== NADH dehydrogenase [ubiquinone] 1 alpha subcomplex subunit 12 (ND-B17.2), Drosophila melanogaster ==

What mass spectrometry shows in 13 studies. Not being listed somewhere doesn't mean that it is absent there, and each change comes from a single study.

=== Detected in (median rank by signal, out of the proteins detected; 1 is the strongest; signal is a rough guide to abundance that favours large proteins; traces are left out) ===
whole body | #190 of 4300 (2 studies, 140 to 230)
flight muscle | #180 of 2200 (1 study)
head | #510 of 5300 (3 studies, 340 to 840)
prepupa | #700 of 6900 (1 study)
larva | #620 of 5100 (2 studies, 370 to 880)
testis | #740 of 5700 (1 study)
midgut | #910 of 1900 (2 studies, 900 to 920)

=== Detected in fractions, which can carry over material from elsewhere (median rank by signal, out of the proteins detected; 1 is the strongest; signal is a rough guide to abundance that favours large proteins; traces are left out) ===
L2-4 cells, membranes | #1000 of 3900 (1 study)
L2-4 cells, final pellet | #970 of 3300 (1 study)
embryo, nucleus | #1100 of 3600 (1 study)

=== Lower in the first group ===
POLγ exonuclease-deficient mtDNA mutator vs tamas wild-type control [fat body of third instar Drosophila melanogaster larvae]: 2.2-fold (n=4)
salm knockdown vs wild type [indirect flight muscles of adult Drosophila melanogaster]: 3.8-fold (n=2)
POLγ exonuclease-deficient mtDNA mutator vs tamas wild-type control [whole third instar Drosophila melanogaster larvae]: 3.1-fold (n=4)

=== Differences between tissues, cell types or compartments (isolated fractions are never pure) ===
jump muscle vs flight muscle [Drosophila melanogaster]: 21-fold lower (n=2)